ADP-ribosylation factor C1 (ARFC1), Arabidopsis thaliana

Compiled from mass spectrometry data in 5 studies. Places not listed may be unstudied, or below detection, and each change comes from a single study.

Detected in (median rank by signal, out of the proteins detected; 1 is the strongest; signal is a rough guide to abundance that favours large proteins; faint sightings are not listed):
seed | rank 1600 of 7800 (1 study)
whole plant | rank 3300 of 10000 (1 study)
root | rank 2500 of 4800 (1 study)

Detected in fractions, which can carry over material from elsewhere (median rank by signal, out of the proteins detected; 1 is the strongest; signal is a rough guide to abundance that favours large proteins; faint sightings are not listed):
seed, polysomes | rank 1600 of 6400 (1 study)
seed, monosomes | rank 1600 of 5900 (1 study)
cell suspension culture, soluble fraction | rank 1800 of 6000 (1 study)